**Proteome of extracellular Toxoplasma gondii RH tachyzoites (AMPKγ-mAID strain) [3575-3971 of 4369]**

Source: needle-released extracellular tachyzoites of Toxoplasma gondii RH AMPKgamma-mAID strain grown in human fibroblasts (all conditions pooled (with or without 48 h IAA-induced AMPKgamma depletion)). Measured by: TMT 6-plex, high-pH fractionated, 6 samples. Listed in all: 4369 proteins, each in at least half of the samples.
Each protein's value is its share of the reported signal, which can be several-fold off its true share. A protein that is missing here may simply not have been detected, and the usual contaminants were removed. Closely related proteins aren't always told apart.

TGGT1_258100 (TPR repeat region protein): 24 ppm
TGGT1_295380 (Uncharacterized protein): 24 ppm
TGGT1_230700 (Uncharacterized protein): 24 ppm
TGGT1_201170 (Uncharacterized protein): 23 ppm
TGGT1_210345 (Alpha/beta hydrolase family protein): 23 ppm
TGGT1_203120 (Uncharacterized protein): 23 ppm
TGGT1_239770 (alveolin domain containing intermediate filament IMC11): 23 ppm
TGGT1_314710 (carrier superfamily protein): 23 ppm
TGGT1_203280 (Uncharacterized protein): 23 ppm
TGGT1_231040 (3 exoribonuclease family, domain 1 domain-containing protein): 23 ppm
TGGT1_206630 (CAAX protease self-immunity protein): 23 ppm
TGGT1_216190 (Uncharacterized protein): 23 ppm
TGGT1_246060 (DNA-dependent RNA polymerase): 23 ppm
TGGT1_306630 (tRNA methyltransferase complex GCD14 subunit protein): 23 ppm
TGGT1_235550 (PHD-finger domain-containing protein): 23 ppm
TGGT1_281380 (Uncharacterized protein): 23 ppm
TGGT1_277050 (SPRY domain-containing protein): 23 ppm
TGGT1_263360 (WD domain, G-beta repeat-containing protein): 23 ppm
TGGT1_208510 (Uncharacterized protein): 23 ppm
TGGT1_228070 (C2H2-type domain-containing protein): 23 ppm
TGGT1_237500 (protein phosphatase 2C domain-containing protein): 23 ppm
TGGT1_292055 (calcium dependent protein kinase CDPK8): 23 ppm
TGGT1_306610 (3 exoribonuclease family, domain 1 domain-containing protein): 23 ppm
TGGT1_243790 (SAG-related sequence SRS33): 23 ppm
TGGT1_309390 (Uncharacterized protein): 23 ppm
TGGT1_207590 (protein phosphatase 2C domain-containing protein): 23 ppm
TGGT1_309790 (RNA-editing substrate-binding complex 6 protein domain-containing protein): 23 ppm
TGGT1_266310 (Alpha-1,3-mannosyl-glycoprotein 2-beta-N-acetylglucosaminyltransferase): 23 ppm
TGGT1_221360 (Atg6 BARA domain-containing protein): 23 ppm
TGGT1_267775 (RAP domain-containing protein): 23 ppm
TGGT1_278280 (WD domain, G-beta repeat-containing protein): 23 ppm
TGGT1_257390 (ribosome biogenesis GTP-binding protein YsxC protein): 23 ppm
TGGT1_311840 (Transmembrane protein): 23 ppm
TGGT1_310360 (Transmembrane protein): 23 ppm
TGGT1_236270 (RING-type domain-containing protein): 23 ppm
TGGT1_220920 (Uncharacterized protein): 23 ppm
TGGT1_202160 (ABC1 family protein): 22 ppm
TGGT1_203910 (TBC domain-containing protein): 22 ppm
RASP2 (Rhoptry apical surface protein 2): 22 ppm
TGGT1_267040 (DUF6832 domain-containing protein): 22 ppm
TGGT1_271460 (putative protein c14orf29): 22 ppm
TGGT1_275470 (dense granule protein GRA15): 22 ppm
TGGT1_315500 (Transmembrane protein): 22 ppm
TGGT1_244640 (Protein NO VEIN C-terminal domain-containing protein): 22 ppm
TGGT1_298980 (RNA pseudouridine synthase superfamily protein): 22 ppm
TGGT1_264820 (RbAp48): 22 ppm
TGGT1_309940 (phospholipase D active site domain-containing protein): 22 ppm
TGGT1_313665 (Uncharacterized protein): 22 ppm
TGGT1_259840 (Uncharacterized protein): 22 ppm
TGGT1_266850 (3-demethylubiquinone-9 3-O-methyltransferase): 22 ppm
TGGT1_321550 (Uncharacterized protein): 22 ppm
TGGT1_281650 (Uncharacterized protein): 22 ppm
TGGT1_284645 (Uncharacterized protein): 22 ppm
TGGT1_201120 (ELMO/CED-12 family protein): 22 ppm
TGGT1_272460 (Transmembrane protein): 22 ppm
TGGT1_236640 (zinc finger, C3HC4 type (RING finger) domain-containing protein): 22 ppm
TGGT1_267380 (UDP-galactose transporter subfamily protein): 22 ppm
TGGT1_209490 (Uncharacterized protein): 22 ppm
TGGT1_273640 (Uncharacterized protein): 22 ppm
TGGT1_306890 (Uncharacterized protein): 22 ppm
TGGT1_311060 (metal-dependent phosphohydrolase HD domain-containing protein): 22 ppm
TGGT1_248270 (zinc finger (CCCH type) motif-containing protein): 22 ppm
TGGT1_318390 (Uncharacterized protein): 22 ppm
TGGT1_209120 (Family UPF0139 protein): 22 ppm
TGGT1_286690 (DNA/RNA-binding protein KIN17 domain-containing protein): 22 ppm
TGGT1_263570 (Trichohyalin): 22 ppm
TGGT1_408800 (NTPase): 22 ppm
TGGT1_222070 (elongation factor Tu GTP binding domain-containing protein): 22 ppm
TGGT1_225340 (Uncharacterized protein): 22 ppm
TGGT1_242270 (Uncharacterized protein): 22 ppm
TGGT1_314418 (clathrin adaptor complex small chain family protein): 22 ppm
TGGT1_311150 (SURF1-like protein): 22 ppm
TGGT1_293300 (Yip1 domain-containing protein): 22 ppm
TGGT1_321540 (Uncharacterized protein): 22 ppm
TGGT1_265280 (Rhodanese domain-containing protein): 22 ppm
TGGT1_216960 (elongation factor Tu GTP binding domain-containing protein): 22 ppm
TGGT1_320588 (glycosyl hydrolases family 35 protein): 22 ppm
TGGT1_255440 (Metaxin glutathione S-transferase domain-containing protein): 22 ppm
TGGT1_250690 (zinc finger (CCCH type) motif-containing protein): 21 ppm
TGGT1_223270 (Uncharacterized protein): 21 ppm
TGGT1_320160B (Uncharacterized protein): 21 ppm
TGGT1_279430 (cwf18 pre-mRNA splicing factor protein): 21 ppm
TGGT1_209440 (Uncharacterized protein): 21 ppm
TGGT1_243530 (pentatricopeptide repeat domain-containing protein): 21 ppm
TGGT1_258380 (elongation factor p (ef-p) kow family domain-containing protein): 21 ppm
TGGT1_223080 (Uncharacterized protein): 21 ppm
TGGT1_278550 (elongation factor Tu GTP binding domain-containing protein): 21 ppm
TGGT1_215390 (putative TIM10 family protein): 21 ppm
TGGT1_222870 (Uncharacterized protein): 21 ppm
TGGT1_320670 (putative vacuolar protein sorting 16): 21 ppm
TGGT1_225380 (Uncharacterized protein): 21 ppm
TGGT1_257170 (Uncharacterized protein): 21 ppm
TGGT1_321310 (16S rRNA processing protein RimM domain-containing protein): 21 ppm
TGGT1_294040 (putative KDEL endoplasmic reticulum proteinretention receptor 2 (KDELR2)): 21 ppm
TGGT1_275630 (HECT-domain (ubiquitin-transferase) domain-containing protein): 21 ppm
TGGT1_258420 (Uncharacterized protein): 21 ppm
TGGT1_263540 (Uncharacterized protein): 21 ppm
TGGT1_236130 (signal recognition particle (SRP9) domain-containing protein): 21 ppm
TGGT1_281520 (zinc finger, C3HC4 type (RING finger) domain-containing protein): 21 ppm
TGGT1_245550 (Transmembrane protein): 21 ppm
TGGT1_233850 (CCDC43 PWI-like domain-containing protein): 21 ppm
TGGT1_251410 (tetratricopeptide repeat-containing protein): 21 ppm
TGGT1_258990 (bromodomain-containing protein): 21 ppm
TGGT1_291120 (trafficking protein mon1 subfamily protein): 21 ppm
TGGT1_243310 (Uncharacterized protein): 21 ppm
TGGT1_316470 (Uncharacterized protein): 21 ppm
TGGT1_318760 (SF-assemblin): 21 ppm
TGGT1_304470 (putative oxidoreductase): 21 ppm
TGGT1_247290 (Transmembrane protein): 21 ppm
TGGT1_305900 (Uncharacterized protein): 20 ppm
TGGT1_230705 (Transmembrane protein): 20 ppm
TGGT1_231750 (Macro domain-containing protein): 20 ppm
TGGT1_266900 (cyclin, N-terminal domain-containing protein): 20 ppm
TGGT1_262660 (Transmembrane protein): 20 ppm
TGGT1_213650 (ATP-binding domain 1 family protein): 20 ppm
TGGT1_292360 (Transmembrane protein): 20 ppm
TGGT1_243240 (WD domain, G-beta repeat-containing protein): 20 ppm
TGGT1_213950 (Transmembrane protein): 20 ppm
TGGT1_260270 (HEAT repeat-containing protein): 20 ppm
TGGT1_215170 (putative serine/threonine-protein phosphatase 2A catalytic subunit beta isoform): 20 ppm
TGGT1_313790 (Centrosomal protein of 44 kDa): 20 ppm
TGGT1_277940 (Uncharacterized protein): 20 ppm
TGGT1_264472 (Uncharacterized protein): 20 ppm
TGGT1_273150 (zinc finger, C3HC4 type (RING finger) domain-containing protein): 20 ppm
TGGT1_319590 (AAA domain protein): 20 ppm
TGGT1_264970 (RING-type E3 ubiquitin transferase): 20 ppm
TGGT1_315300 (putative transcription factor IIB): 20 ppm
TGGT1_257550 (Uncharacterized protein): 20 ppm
TGGT1_297760 (Uncharacterized protein): 20 ppm
TGGT1_311010 (Uncharacterized protein): 20 ppm
TGGT1_233838 (PET112 family, C terminal region domain-containing protein): 20 ppm
TGGT1_359320 (Transmembrane protein): 20 ppm
TGGT1_285170 (putative ribosomal RNA large subunit methyltransferase I): 20 ppm
TGGT1_261220 (transcription elongation factor SPT4): 20 ppm
TGGT1_294390 (putative myosin light chain MLC4): 20 ppm
TGGT1_249800 (Uncharacterized protein): 20 ppm
TGGT1_299100 (Uncharacterized protein): 20 ppm
TGGT1_291630 (Uncharacterized protein): 20 ppm
TGGT1_271110 (Uncharacterized protein): 20 ppm
TGGT1_221570 (putative pre-rRNA-processing protein): 20 ppm
TGGT1_227150 (putative glutaredoxin): 20 ppm
TGGT1_255195 (Uncharacterized protein): 20 ppm
TGGT1_313700 (Uncharacterized protein): 20 ppm
TGGT1_254800 (Uncharacterized protein): 20 ppm
TGGT1_254230 (Uncharacterized protein): 20 ppm
TGGT1_286270 (Uncharacterized protein): 20 ppm
TGGT1_225350 (Transmembrane protein): 20 ppm
TGGT1_306338A (putative dynein gamma chain, flagellar outer arm): 20 ppm
TGGT1_231460 (Uncharacterized protein): 20 ppm
TGGT1_273980 (Transmembrane protein): 19 ppm
TGGT1_288560 (Uncharacterized protein): 19 ppm
TGGT1_242415 (histone lysine-specific demethylase): 19 ppm
TGGT1_285730 (TBC domain containing protein): 19 ppm
TGGT1_310610 (Nucleoporin FG repeat-containing protein): 19 ppm
TGGT1_294720 (RING-type domain-containing protein): 19 ppm
TGGT1_225230 (Uncharacterized protein): 19 ppm
TGGT1_284590 (mediator complex subunit MED10): 19 ppm
TGGT1_289630 (microneme protein MIC16): 19 ppm
TGGT1_257020 (Uncharacterized protein): 19 ppm
TGGT1_253800 (putative ribosomal protein L15): 19 ppm
TGGT1_240540 (Conserved oligomeric Golgi complex subunit 8): 19 ppm
TGGT1_229280 (Uncharacterized protein): 19 ppm
TGGT1_261510 (Ribosomal L22p/L17e protein): 19 ppm
TGGT1_228670 (C2H2-type domain-containing protein): 19 ppm
TGGT1_206680 (Uncharacterized protein): 19 ppm
TGGT1_282040 (Uncharacterized protein): 19 ppm
TGGT1_243760 (TLC domain-containing protein): 19 ppm
TGGT1_305840 (Nicotinate-nucleotide adenylyltransferase): 19 ppm
TGGT1_235750 (ULK kinase): 19 ppm
TGGT1_236010 (prenylcysteine oxidase): 19 ppm
TGGT1_258450 (Uncharacterized protein): 19 ppm
TGGT1_288320 (adenylate kinase): 19 ppm
TGGT1_216540 (dolichyl-phosphate beta-glucosyltransferase): 19 ppm
TGGT1_200290 (rhomboid protease ROM1): 19 ppm
TGGT1_305950 (tetratricopeptide repeat-containing protein): 19 ppm
TGGT1_244580 (L1P family of ribosomal protein): 19 ppm
TGGT1_301340 (DnaJ domain-containing protein): 19 ppm
TGGT1_229290 (kelch repeat-containing protein): 19 ppm
TGGT1_316300 (ATP-dependent DNA helicase, RecQ family protein): 19 ppm
TGGT1_255170 (RAP domain-containing protein): 19 ppm
TGGT1_289110 (Uncharacterized protein): 19 ppm
TGGT1_248840 (transporter, major facilitator family protein): 19 ppm
TGGT1_254810 (RNA-editing substrate-binding complex 6 protein domain-containing protein): 18 ppm
TGGT1_279360 (Transmembrane protein): 18 ppm
TGGT1_253600 (Uncharacterized protein): 18 ppm
TGGT1_206300 (SAM-dependent methyltransferase RsmB-F/NOP2-type catalytic core domain-containing protein): 18 ppm
TGGT1_250850 (putative CMGC kinase): 18 ppm
TGGT1_257580 (Uncharacterized protein): 18 ppm
TGGT1_205490 (putative integral membrane protein): 18 ppm
TGGT1_250090 (Uncharacterized protein): 18 ppm
TGGT1_261960 (C2H2-type domain-containing protein): 18 ppm
TGGT1_244600 (Uncharacterized protein): 18 ppm
TGGT1_297925 (HesB-like domain-containing protein): 18 ppm
TGGT1_305640 (metallo-beta-lactamase domain-containing protein): 18 ppm
TGGT1_268210 (AGC kinase): 18 ppm
TGGT1_203180 (leucine rich repeat-containing protein): 18 ppm
TGGT1_236530 (DUF298 domain-containing protein): 18 ppm
TGGT1_259850 (RRM domain-containing protein): 18 ppm
TGGT1_225840 (Uncharacterized protein): 18 ppm
TGGT1_286490 (putative G protein-coupled receptor 89 isoform 5): 18 ppm
TGGT1_306530 (Uncharacterized protein): 18 ppm
TGGT1_202510 (multi-pass transmembrane protein): 18 ppm
TGGT1_410760 (Uncharacterized protein): 18 ppm
TGGT1_238130 (HXXEE motif protein): 18 ppm
TGGT1_274050 (Uncharacterized protein): 18 ppm
TGGT1_271960 (Uncharacterized protein): 18 ppm
TGGT1_250010 (Sad1 / UNC family protein): 18 ppm
TGGT1_227310 (Uncharacterized protein): 18 ppm
TGGT1_218570 (Nin one binding (NOB1) Zn-ribbon family protein): 18 ppm
TGGT1_289700 (Uncharacterized protein): 18 ppm
TGGT1_225270 (Uncharacterized protein): 17 ppm
TGGT1_255390 (HEAT repeat-containing protein): 17 ppm
TGGT1_251670 (putative werner helicase interacting protein 1): 17 ppm
TGGT1_202440 (Uncharacterized protein): 17 ppm
TGGT1_212990 (Plasma-membrane choline transporter): 17 ppm
TGGT1_319540 (EF-hand domain-containing protein): 17 ppm
TGGT1_225120 (Uncharacterized protein): 17 ppm
TGGT1_250350 (putative CRIPT): 17 ppm
TGGT1_248720 (Uncharacterized protein): 17 ppm
TGGT1_279340 (VMA21-like domain protein): 17 ppm
TGGT1_254450 (putative Pelota): 17 ppm
TGGT1_295060 (exonuclease): 17 ppm
TGGT1_254600 (ubiquitin family protein): 17 ppm
TGGT1_278450 (Uncharacterized protein): 17 ppm
TGGT1_258940 (acylphosphatase family protein): 17 ppm
TGGT1_312520 (tRNA dimethylallyltransferase): 17 ppm
TGGT1_224870 (Spatacsin C-terminal domain-containing protein): 17 ppm
TGGT1_288245 (Transmembrane protein): 17 ppm
TGGT1_270060 (Uncharacterized protein): 17 ppm
TGGT1_235478 (pantothenate kinase): 17 ppm
TGGT1_264160 (DEAD/DEAH box helicase domain-containing protein): 17 ppm
TGGT1_266930 (general transcription factor IIH polypeptide 3 GTF2H3): 17 ppm
TGGT1_219070 (cyclic nucleotide-binding domain-containing protein): 17 ppm
TGGT1_221630 (Ppg3): 17 ppm
TGGT1_219180 (acetyltransferase, GNAT family protein): 17 ppm
TGGT1_321360 (clustered-asparagine-rich protein): 16 ppm
TGGT1_306350 (variable surface lipoprotein): 16 ppm
TGGT1_224520 (alveolin domain containing intermediate filament IMC8): 16 ppm
TGGT1_277920 (Transmembrane protein): 16 ppm
TGGT1_272370 (Transmembrane protein): 16 ppm
TGGT1_222010 (HAD hydrolase, family IIID protein): 16 ppm
TGGT1_320170 (SAG-related sequence SRS16E): 16 ppm
TGGT1_286030 (Glutamic acid-rich protein): 16 ppm
TGGT1_410450 (Uncharacterized protein): 16 ppm
TGGT1_261790 (Transmembrane protein): 16 ppm
TGGT1_274180 (Uncharacterized protein): 16 ppm
TGGT1_220200 (Uncharacterized protein): 16 ppm
TGGT1_283760 (Uncharacterized protein): 16 ppm
TGGT1_203665 (Uncharacterized protein): 16 ppm
TGGT1_320160A (Uncharacterized protein): 16 ppm
TGGT1_205670 (SF-assemblin/beta giardin protein): 16 ppm
TGGT1_276900 (Transmembrane protein): 16 ppm
TGGT1_221350 (Ctr copper transporter family protein): 16 ppm
TGGT1_268685 (mitochondrial large subunit ribosomal protein): 16 ppm
TGGT1_218870 (TBC domain-containing protein): 16 ppm
TGGT1_216140 (tetratricopeptide repeat-containing protein): 16 ppm
TGGT1_263800 (RNase P subunit p30): 16 ppm
TGGT1_271240 (RNA-editing substrate-binding complex 6 protein domain-containing protein): 16 ppm
TGGT1_285490 (helix-hairpin-helix motif domain-containing protein): 16 ppm
TGGT1_254365 (phosphatidate cytidylyltransferase): 16 ppm
TGGT1_215160 (CRAL-TRIO domain-containing protein): 16 ppm
TGGT1_220110 (Uncharacterized protein): 16 ppm
TGGT1_209570 (suppressor of mitotic defects protein): 16 ppm
TGGT1_275740 (WD domain, G-beta repeat-containing protein): 15 ppm
TGGT1_239050 (Uncharacterized protein): 15 ppm
TGGT1_223640 (Transmembrane protein): 15 ppm
TGGT1_232970 (Origin recognition complex subunit 5 C-terminal domain-containing protein): 15 ppm
TGGT1_254050 (optic atrophy 3 protein (opa3) protein): 15 ppm
TGGT1_315820 (Transmembrane protein): 15 ppm
TGGT1_310710 (small ribosomal subunit Rsm22 protein): 15 ppm
TGGT1_217450 (general transcription factor IIH polypeptide 5 GTF2H5): 15 ppm
TGGT1_215890 (Trichohyalin): 15 ppm
TGGT1_202480 (Uncharacterized protein): 15 ppm
TGGT1_203362 (Prefoldin subunit): 15 ppm
TGGT1_314280 (AAR2 protein): 15 ppm
TGGT1_219832 (cyclin-dependent kinase regulatory subunit protein): 15 ppm
TGGT1_245520 (Uncharacterized protein): 15 ppm
TGGT1_265190 (Ulp1 protease family, C-terminal catalytic domain-containing protein): 15 ppm
TGGT1_233245 (TTI1 C-terminal TPR domain-containing protein): 15 ppm
TGGT1_262120 (IQ calmodulin-binding motif domain-containing protein): 15 ppm
TGGT1_227660 (putative DNA methyltransferase 2): 15 ppm
TGGT1_255330 (CD8+ T cell target antigen Tp2): 15 ppm
TGGT1_263550 (putative 39S ribosomal protein L47, mitochondrial precursor): 15 ppm
TGGT1_245570 (origin recognition complex subunit 2 protein): 15 ppm
TGGT1_267120 (Uncharacterized protein): 15 ppm
TGGT1_211870 (putative LSU ribosomal protein L18P): 15 ppm
TGGT1_253860 (Tyrosine kinase-like (TKL) protein): 15 ppm
TGGT1_253400 (MRH domain-containing protein): 15 ppm
TGGT1_285150 (IQ calmodulin-binding motif domain-containing protein): 15 ppm
TGGT1_202410 (CRAL-TRIO domain-containing protein): 15 ppm
TGGT1_202750 (3 exoribonuclease family, domain 1 domain-containing protein): 14 ppm
TGGT1_263670 (putative ribosomal RNA large subunit methyltransferase FTSJ1): 14 ppm
TGGT1_255740 (RNA polymerase II subunit B1 CTD phosphatase RPAP2 homolog): 14 ppm
TGGT1_206380 (Uncharacterized protein): 14 ppm
TGGT1_245660 (CCHC-type domain-containing protein): 14 ppm
TGGT1_217030 (Uncharacterized protein): 14 ppm
TGGT1_263260 (transporter, major facilitator family protein): 14 ppm
TGGT1_314875 (RIC1 protein): 14 ppm
TGGT1_283890 (histone lysine demethylase JMJD6b): 14 ppm
TGGT1_320500 (patched family protein): 14 ppm
TGGT1_263660 (Transmembrane protein): 14 ppm
TGGT1_316600 (Transmembrane protein): 14 ppm
TGGT1_209970 (Spc97 / Spc98 family protein): 14 ppm
TGGT1_224650 (mRNA capping enzyme, beta chain protein): 14 ppm
TGGT1_200330 (Uncharacterized protein): 14 ppm
TGGT1_308010 (Uncharacterized protein): 14 ppm
TGGT1_263740 (ABC transporter transmembrane region domain-containing protein): 14 ppm
TGGT1_218950 (Uncharacterized protein): 14 ppm
TGGT1_248200 (putative ribosomal RNA (adenine(1779)-N(6)/adenine(1780)-N(6))- dimethyltransferase): 14 ppm
TGGT1_265240 (Transmembrane protein): 14 ppm
TGGT1_215660 (Transmembrane protein): 14 ppm
TGGT1_237100 (RAP domain-containing protein): 14 ppm
TGGT1_218800 (Uncharacterized protein): 14 ppm
TGGT1_281675 (putative protein kinase): 14 ppm
TGGT1_265270 (Uncharacterized protein): 14 ppm
TGGT1_307610 (putative elongation factor TS): 14 ppm
TGGT1_265400 (Uncharacterized protein): 14 ppm
TGGT1_293400 (Transmembrane protein): 14 ppm
TGGT1_248870 (SNARE associated Golgi protein): 14 ppm
TGGT1_241010 (K+ channel tetramerisation domain-containing protein): 14 ppm
TGGT1_216530 (ribosome recycling factor protein): 14 ppm
TGGT1_237210 (Tyrosine kinase-like (TKL) protein): 14 ppm
TGGT1_229380 (LRAT domain-containing protein): 14 ppm
TGGT1_270050 (Uncharacterized protein): 14 ppm
TGGT1_221430 (Uncharacterized protein): 13 ppm
TGGT1_248550 (SPX domain-containing protein): 13 ppm
TGGT1_293220 (DHHC zinc finger domain-containing protein): 13 ppm
TGGT1_294970 (Uncharacterized protein): 13 ppm
TGGT1_266110 (DEAD/DEAH box helicase domain-containing protein): 13 ppm
TGGT1_238000 (peptidyl-prolyl isomerase): 13 ppm
TGGT1_258690 (5-aminolevulinic acid synthase domain-containing protein): 13 ppm
TGGT1_275330 (ribosomal protein RPL29): 13 ppm
TGGT1_239885 (non-specific serine/threonine protein kinase): 13 ppm
TGGT1_246630 (DNA-directed RNA polymerase I RPA43): 13 ppm
TGGT1_313422 (L-seryl-tRNA(Sec) kinase): 13 ppm
TGGT1_234950 (protein kinase (incomplete catalytic triad)): 13 ppm
TGGT1_253310 (Uncharacterized protein): 13 ppm
TGGT1_233430 (Uncharacterized protein): 13 ppm
TGGT1_288190 (Uncharacterized protein): 13 ppm
TGGT1_254080 (metal cation transporter, ZIP family protein): 13 ppm
TGGT1_277860 (Uncharacterized protein): 13 ppm
TGGT1_205000 (phosphoglycerate mutase family protein): 13 ppm
TGGT1_229020 (putative cell-cycle-associated protein kinase CDK): 13 ppm
TGGT1_202420 (Transmembrane protein): 13 ppm
TGGT1_213570 (Transmembrane protein): 13 ppm
TGGT1_203880 (Uncharacterized protein): 13 ppm
TGGT1_262520 (putative cyclophilin): 13 ppm
TGGT1_268340 (glycosyltransferase family 28 C-terminal domain-containing protein): 13 ppm
TGGT1_233490 (Uncharacterized protein): 13 ppm
TGGT1_313870 (zinc finger, C3HC4 type (RING finger) domain-containing protein): 13 ppm
TGGT1_239087 (Uncharacterized protein): 13 ppm
TGGT1_267540 (AGC kinase): 13 ppm
TGGT1_232270 (histidine acid phosphatase superfamily protein): 13 ppm
TGGT1_289900 (n-acetyltransferase family protein): 13 ppm
TGGT1_223690 (DNA-directed RNA polymerase III subunit Rpc31): 13 ppm
TGGT1_284170 (DHHC zinc finger domain-containing protein): 13 ppm
TGGT1_223685 (Uncharacterized protein): 13 ppm
TGGT1_297465 (Uncharacterized protein): 13 ppm
TGGT1_265080 (Tubulin-tyrosine ligase family protein): 13 ppm
TGGT1_255910 (putative PfMNL-2 CISD1 family iron-sulfur protein): 13 ppm
TGGT1_313820 (putative dynactin p25): 13 ppm
TGGT1_318490 (SAM-dependent RNA methyltransferase): 12 ppm
TGGT1_204380 (Uncharacterized protein): 12 ppm
TGGT1_271250 (K Homology domain-containing protein): 12 ppm
TGGT1_229680 (Transmembrane protein): 12 ppm
TGGT1_254530 (Uncharacterized protein): 12 ppm
TGGT1_247390 (ATPase, AAA family protein): 12 ppm
TGGT1_253490 (Phosphoglycerate mutase family protein): 12 ppm
TGGT1_293260 (ATPase/histidine kinase/DNA gyrase B/HSP90 domain-containing protein): 12 ppm
TGGT1_284040 (Uncharacterized protein): 12 ppm
TGGT1_255900 (putative Bax inhibitor-1): 12 ppm
TGGT1_216720 (Transmembrane protein): 12 ppm
TGGT1_270650 (deoxyribose-phosphate aldolase): 12 ppm
TGGT1_248660 (Uncharacterized protein): 12 ppm
TGGT1_257520 (synaptobrevin protein): 12 ppm
TGGT1_299990 (archease family protein): 12 ppm
TGGT1_307820 (Transmembrane protein): 12 ppm
TGGT1_262130 (Uncharacterized protein): 12 ppm
TGGT1_261720 (metal cation transporter, ZIP family protein): 12 ppm
TGGT1_239350 (RAP domain-containing protein): 12 ppm
TGGT1_252320 (Sas10/Utp3/C1D family protein): 12 ppm
TGGT1_293350 (mitochondrial carrier superfamily protein): 12 ppm
TGGT1_263510 (Spc97 / Spc98 family protein): 12 ppm
TGGT1_222990 (putative ribosomal protein S18): 12 ppm
TGGT1_270890 (Uncharacterized protein): 12 ppm
TGGT1_278700 (Transmembrane protein): 12 ppm
TGGT1_256900 (DEAD/DEAH box helicase domain-containing protein): 12 ppm
TGGT1_241820 (putative membrane protein): 12 ppm
TGGT1_258790 (zinc finger, C3HC4 type (RING finger) domain-containing protein): 12 ppm
TGGT1_293700 (WD domain, G-beta repeat-containing protein): 12 ppm
TGGT1_246450 (Transmembrane protein): 12 ppm
TGGT1_312650 (Uncharacterized protein): 12 ppm
TGGT1_275770 (B-cell receptor-associated 31-like protein): 11 ppm
TGGT1_270760 (asparagine synthase): 11 ppm
TGGT1_311790 (Uncharacterized protein): 11 ppm
TGGT1_230630 (RNA-editing substrate-binding complex 6 protein domain-containing protein): 11 ppm
TGGT1_263310 (putative step ii splicing factor): 11 ppm